NRDC (Nardilysin) in Bos taurus [A0A3Q1LY70]

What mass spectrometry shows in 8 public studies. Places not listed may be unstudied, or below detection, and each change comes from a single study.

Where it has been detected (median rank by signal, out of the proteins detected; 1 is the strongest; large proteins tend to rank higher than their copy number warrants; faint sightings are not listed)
• sperm; no. 660 of 1700 (3 studies, 560 to 860)
• submandibular gland; no. 1500 of 3100 (1 study)
• kidney; no. 2200 of 5200 (1 study)
• testis; no. 2300 of 4400 (1 study)
• granulosa cells; no. 2700 of 4100 (1 study)
• myoblasts; no. 3100 of 4800 (1 study)

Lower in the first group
• conventional differentiation medium vs undifferentiated myoblasts in myoblast medium — primary bovine myoblast lines derived from skeletal muscle and expanded in culture — 1.6x (n=2)